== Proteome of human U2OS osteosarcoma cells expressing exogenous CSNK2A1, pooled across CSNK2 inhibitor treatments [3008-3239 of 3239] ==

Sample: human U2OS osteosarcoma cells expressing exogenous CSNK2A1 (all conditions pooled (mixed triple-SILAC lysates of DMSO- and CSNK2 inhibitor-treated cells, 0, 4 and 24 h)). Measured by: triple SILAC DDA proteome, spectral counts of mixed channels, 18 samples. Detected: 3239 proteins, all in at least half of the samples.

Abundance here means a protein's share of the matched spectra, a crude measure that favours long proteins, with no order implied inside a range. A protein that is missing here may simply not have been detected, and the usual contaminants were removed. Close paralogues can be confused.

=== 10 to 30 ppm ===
gene	protein
AACS	Acetoacetyl-CoA synthetase
AAMP	Angio-associated migratory cell protein
ABI2	Abl interactor 2
ACSL4	Long-chain-fatty-acid--CoA ligase 4
AFG2B	ATPase family gene 2 protein homolog B
ALDH1L1	Cytosolic 10-formyltetrahydrofolate dehydrogenase
ALDH5A1	Succinate-semialdehyde dehydrogenase, mitochondrial
ANKFY1	Rabankyrin-5
ANKRD52	Serine/threonine-protein phosphatase 6 regulatory ankyrin repeat subunit C
ANO6	Anoctamin-6
APIP	Methylthioribulose-1-phosphate dehydratase
ARFGAP3	ADP-ribosylation factor GTPase-activating protein 3
ARMH3	Armadillo-like helical domain-containing protein 3
ASS1	Argininosuccinate synthase
ATP2B1/ATP2B2	Plasma membrane calcium-transporting ATPase 1
AURKA	Aurora kinase A
AURKB	Aurora kinase B
BPNT2	Golgi-resident adenosine 3',5'-bisphosphate 3'-phosphatase
BSDC1	BSD domain-containing protein 1
CCDC97	Coiled-coil domain-containing protein 97
CD40	Tumor necrosis factor receptor superfamily member 5
CDC42EP4	Cdc42 effector protein 4
CDC42SE2	CDC42 small effector protein 2
CHMP2B	Charged multivesicular body protein 2b
CHMP3	Charged multivesicular body protein 3
CLPP	ATP-dependent Clp protease proteolytic subunit, mitochondrial
CNOT10	CCR4-NOT transcription complex subunit 10
COG4	Conserved oligomeric Golgi complex subunit 4
COMMD8	COMM domain-containing protein 8
COQ8B	Atypical kinase COQ8B, mitochondrial
CTR9	RNA polymerase-associated protein CTR9 homolog
CTTNBP2NL	CTTNBP2 N-terminal-like protein
CUL3	Cullin-3
DDX31	ATP-dependent DNA helicase DDX31
DDX41	Probable ATP-dependent RNA helicase DDX41
DHRS11	Dehydrogenase/reductase SDR family member 11
DIP2A/DIP2B	Disco-interacting protein 2 homolog A
DMAP1	DNA methyltransferase 1-associated protein 1
DNAJC17	DnaJ homolog subfamily C member 17
DOCK6	Dedicator of cytokinesis protein 6
DOK1	Docking protein 1
DPH5	Diphthine methyl ester synthase
DPM3	Dolichol-phosphate mannosyltransferase subunit 3
DRG2	Developmentally-regulated GTP-binding protein 2
DSN1	Kinetochore-associated protein DSN1 homolog
DTD1	D-aminoacyl-tRNA deacylase 1
EARS2	Nondiscriminating glutamyl-tRNA synthetase EARS2, mitochondrial
ECE1	Endothelin-converting enzyme 1
EED	Polycomb protein EED
EHBP1	EH domain-binding protein 1
EIF4E2	Eukaryotic translation initiation factor 4E type 2
ELAVL4/ELAVL2/ELAVL3	ELAV-like protein 4
ELFN1/ELFN2	Protein ELFN1
EML3	Echinoderm microtubule-associated protein-like 3
ERAL1	GTPase Era, mitochondrial
ERGIC2	Endoplasmic reticulum-Golgi intermediate compartment protein 2
EXOC3	Exocyst complex component 3
EXOC8	Exocyst complex component 8
FAM111B	Serine protease FAM111B
FKBP15	FK506-binding protein 15
FMR1	Fragile X messenger ribonucleoprotein 1
FNBP1L	Formin-binding protein 1-like
FNBP4	Formin-binding protein 4
FOXK2	Forkhead box protein K2
FOXRED1	FAD-dependent oxidoreductase domain-containing protein 1
FRG1	Protein FRG1
FRMPD3	FERM and PDZ domain-containing protein 3
GLTP	Glycolipid transfer protein
GOLT1B	Vesicle transport protein GOT1B
GTF3C3	General transcription factor 3C polypeptide 3
GYS1	Glycogen [starch] synthase, muscle
HDDC2	5'-deoxynucleotidase HDDC2
HMG20A	High mobility group protein 20A
HSPA13	Heat shock 70 kDa protein 13
IDI1	Isopentenyl-diphosphate Delta-isomerase 1
IKBIP	Inhibitor of nuclear factor kappa-B kinase-interacting protein
IKBKG	NF-kappa-B essential modulator
INTS1	Integrator complex subunit 1
INTS4	Integrator complex subunit 4
ITSN2	Intersectin-2
JMJD1C	Probable JmjC domain-containing histone demethylation protein 2C
KDM2A	Lysine-specific demethylase 2A
KIF20B	Kinesin-like protein KIF20B
KIF3C/KIF3B	Kinesin-like protein KIF3C
KLC4	Kinesin light chain 4
LAMC1	Laminin subunit gamma-1
LGALSL	Galectin-related protein
LSM3	U6 snRNA-associated Sm-like protein LSm3
MAN2A2/MAN2A1	Alpha-mannosidase 2x
MAPK14	Mitogen-activated protein kinase 14
MAPRE2	Microtubule-associated protein RP/EB family member 2
MED25	Mediator of RNA polymerase II transcription subunit 25
METTL14	N(6)-adenosine-methyltransferase non-catalytic subunit METTL14
MMTAG2	Multiple myeloma tumor-associated protein 2
MRPS6	Small ribosomal subunit protein bS6m
MTA1	Metastasis-associated protein MTA1
MXRA7	Matrix-remodeling-associated protein 7
NAB2	NGFI-A-binding protein 2
NADK2	NAD kinase 2, mitochondrial
NDUFB3	NADH dehydrogenase [ubiquinone] 1 beta subcomplex subunit 3
NFYB	Nuclear transcription factor Y subunit beta
NHP2	H/ACA ribonucleoprotein complex subunit 2
NOP16	Nucleolar protein 16
NR3C1	Glucocorticoid receptor
NSMCE2	E3 SUMO-protein ligase NSE2
NT5C3A	Cytosolic 5'-nucleotidase 3A
NUCKS1	Nuclear ubiquitous casein and cyclin-dependent kinase substrate 1
OTUD6B	Deubiquitinase OTUD6B
PANK1/PANK2/PANK3	Pantothenate kinase 1
PARD3	Partitioning defective 3 homolog
PARVG	Gamma-parvin
PEX14	Peroxisomal membrane protein PEX14
PIGK	GPI-anchor transamidase
POLA2	DNA polymerase alpha subunit B
POLR3C	DNA-directed RNA polymerase III subunit RPC3
PPP6R1	Serine/threonine-protein phosphatase 6 regulatory subunit 1
PRKAB1	5'-AMP-activated protein kinase subunit beta-1
PRKAB2	5'-AMP-activated protein kinase subunit beta-2
PRPSAP2	Phosphoribosyl pyrophosphate synthase-associated protein 2
PSMB9	Proteasome subunit beta type-9
PTGR3	Prostaglandin reductase 3
REEP4	Receptor expression-enhancing protein 4
RHOT1	Mitochondrial Rho GTPase 1
RIMOC1	RAB7A-interacting MON1-CCZ1 complex subunit 1
RIN1	Ras and Rab interactor 1
RIOX2	Ribosomal oxygenase 2
RNASEH2C	Ribonuclease H2 subunit C
RSF1	Remodeling and spacing factor 1
RTF2	Replication termination factor 2
RUSF1	RUS family member 1
SBNO1/SBNO2	Protein strawberry notch homolog 1
SCCPDH	Saccharopine dehydrogenase-like oxidoreductase
SCD	Stearoyl-CoA desaturase
SDHC	Succinate dehydrogenase cytochrome b560 subunit, mitochondrial
SIPA1	Signal-induced proliferation-associated protein 1
SKA1	SKA complex subunit 1
SLC12A6/SLC12A4	Solute carrier family 12 member 6
SLC30A1	Proton-coupled zinc antiporter SLC30A1
SLFN5	Schlafen family member 5
SMAD1/SMAD5	Mothers against decapentaplegic homolog 1
SMARCA2	SWI/SNF-related matrix-associated actin-dependent regulator of chromatin subfamily A member 2
SMG9	Nonsense-mediated mRNA decay factor SMG9
SNTB2	Beta-2-syntrophin
SORBS3	Vinexin
SOWAHC	Ankyrin repeat domain-containing protein SOWAHC
SP1	Transcription factor Sp1
SPARC	SPARC
SPIN3/SPIN1	Spindlin-3
STK39	STE20/SPS1-related proline-alanine-rich protein kinase
STRBP	Spermatid perinuclear RNA-binding protein
SUN2	SUN domain-containing protein 2
SURF6	Surfeit locus protein 6
SYNE2	Nesprin-2
TBK1	Serine/threonine-protein kinase TBK1
TERF1	Telomeric repeat-binding factor 1
TFDP1	Transcription factor Dp-1
TGFBI	Transforming growth factor-beta-induced protein ig-h3
THG1L	Probable tRNA(His) guanylyltransferase
TIMP3	Metalloproteinase inhibitor 3
TLE3	Transducin-like enhancer protein 3
TNS1	Tensin-1
TOE1	Target of EGR1 protein 1
TOM1L2	TOM1-like protein 2
TRAF6	TNF receptor-associated factor 6
UNC119B	Protein unc-119 homolog B
UTP3	Something about silencing protein 10
VAMP7	Vesicle-associated membrane protein 7
VAV2	Guanine nucleotide exchange factor VAV2
VRK2	Serine/threonine-protein kinase VRK2
WASHC1/WASH4P/WASH3P/…	WASH complex subunit 1
WASL	Actin nucleation-promoting factor WASL
ZCCHC3	Zinc finger CCHC domain-containing protein 3

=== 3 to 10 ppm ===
gene	description
ABHD12	Lysophosphatidylserine lipase ABHD12
AMDHD2	N-acetylglucosamine-6-phosphate deacetylase
ANAPC1	Anaphase-promoting complex subunit 1
ANKZF1	tRNA endonuclease ANKZF1
ARFIP1	Arfaptin-1
ARMC8	Armadillo repeat-containing protein 8
ATE1	Arginyl-tRNA--protein transferase 1
ATP6V1D	V-type proton ATPase subunit D
AUP1	Lipid droplet-regulating VLDL assembly factor AUP1
BTAF1	TATA-binding protein-associated factor 172
CADM4	Cell adhesion molecule 4
CCNH	Cyclin-H
CHD6/CHD8/CHD7	Chromodomain-helicase-DNA-binding protein 6
CHUK	Inhibitor of nuclear factor kappa-B kinase subunit alpha
CIAO2B	Cytosolic iron-sulfur assembly component 2B
CYCS	Cytochrome c
EHHADH	Peroxisomal bifunctional enzyme
FOSL2	Fos-related antigen 2
GEMIN6	Gem-associated protein 6
GHDC	GH3 domain-containing protein
HDAC6	Protein deacetylase HDAC6
HECTD1	E3 ubiquitin-protein ligase HECTD1
IBA57	Iron-sulfur cluster assembly factor IBA57, mitochondrial
IMP4	U3 small nucleolar ribonucleoprotein protein IMP4
ITPR2/ITPR3/ITPR1	Inositol 1,4,5-trisphosphate-gated calcium channel ITPR2
LAT2	Linker for activation of T-cells family member 2
LEMD2	LEM domain-containing protein 2
LRCH3	DISP complex protein LRCH3
MORF4L2	Mortality factor 4-like protein 2
MRPS12	Small ribosomal subunit protein uS12m
NDUFB1	NADH dehydrogenase [ubiquinone] 1 beta subcomplex subunit 1
NDUFS7	NADH dehydrogenase [ubiquinone] iron-sulfur protein 7, mitochondrial
NSUN4	5-cytosine rRNA methyltransferase NSUN4
NUP210	Nuclear pore membrane glycoprotein 210
PARP10	Protein mono-ADP-ribosyltransferase PARP10
PDE5A	cGMP-specific 3',5'-cyclic phosphodiesterase
PEF1	Peflin
PHC2/PHC3	Polyhomeotic-like protein 2
PM20D2	Xaa-Arg dipeptidase
POLE	DNA polymerase epsilon catalytic subunit A
PRMT7	Protein arginine N-methyltransferase 7
PSMG2	Proteasome assembly chaperone 2
PTPMT1	Phosphatidylglycerophosphatase and protein-tyrosine phosphatase 1
RAB11FIP5	Rab11 family-interacting protein 5
RDH14	Retinol dehydrogenase 14
RIOX1	Ribosomal oxygenase 1
ROCK1	Rho-associated protein kinase 1
SCAMP1	Secretory carrier-associated membrane protein 1
SESN2	Sestrin-2
SPPL2A	Signal peptide peptidase-like 2A
SRFBP1	Serum response factor-binding protein 1
SRR	Serine racemase
STAG1	Cohesin subunit SA-1
STAM2	Signal transducing adapter molecule 2
TACC1	Transforming acidic coiled-coil-containing protein 1
TAGLN	Transgelin
TMEM65	Transmembrane protein 65
URB2	Unhealthy ribosome biogenesis protein 2 homolog
WDR44	WD repeat-containing protein 44
ZNF22	Zinc finger protein 22